# Equus caballus EPB41 erythrocyte membrane protein band 4.1

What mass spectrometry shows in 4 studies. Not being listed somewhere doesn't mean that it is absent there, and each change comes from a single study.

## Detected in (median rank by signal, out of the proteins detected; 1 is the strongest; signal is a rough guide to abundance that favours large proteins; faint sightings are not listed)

  right ventricle | #1200 of 4600 (1 study)
  left atrium | #1200 of 3100 (3 studies, 1100 to 1500)
  left ventricle | #1300 of 3600 (2 studies, 1200 to 1400)
  right atrium | #1400 of 3900 (2 studies, 1300 to 1500)
  deep digital flexor tendon | #1700 of 3900 (1 study)
  superficial digital flexor tendon | #1900 of 4600 (1 study)
  common digital extensor tendon | #2100 of 3800 (1 study)